Commd8, COMM domain containing 8 in Rattus norvegicus

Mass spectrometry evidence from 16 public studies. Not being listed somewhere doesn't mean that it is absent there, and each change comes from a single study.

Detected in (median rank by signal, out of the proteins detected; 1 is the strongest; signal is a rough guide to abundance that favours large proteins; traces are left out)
* cortical neurons — no. 1900 of 4700 (1 study)
* kidney — no. 3100 of 7600 (2 studies, 2600 to 3500)
* neurointermediate lobe of pituitary — no. 3100 of 7400 (2 studies, 2600 to 3500)
* NR8383 cells — no. 2900 of 6000 (1 study)
* spinal cord — no. 3200 of 6700 (2 studies, 1900 to 4400)
* thymus — no. 2400 of 3800 (1 study)
* kidney tubules — no. 3000 of 5900 (1 study)
* hippocampus — no. 3600 of 8000 (3 studies, 3000 to 3800)
* bone marrow mesenchymal stromal cells — no. 3900 of 7300 (1 study)
* left atrium — no. 3400 of 5600 (1 study)
* right atrium — no. 3600 of 5700 (1 study)
* glomerulus — no. 3800 of 6200 (1 study)
* right ventricle — no. 3600 of 5300 (1 study)
* left ventricle — no. 3700 of 5400 (1 study)

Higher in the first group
* 1 day of differentiation vs undifferentiated myoblasts, in membrane-enriched fraction of rat L6 myoblast cell line differentiated into myotubes: 1.4-fold (n=3)
* 3 days of differentiation vs undifferentiated myoblasts, in membrane-enriched fraction of rat L6 myoblast cell line differentiated into myotubes: 1.6-fold (n=3)
* 7-day myotubes vs undifferentiated myoblasts, in membrane-enriched fraction of rat L6 myoblast cell line differentiated into myotubes: 1.4-fold (n=3)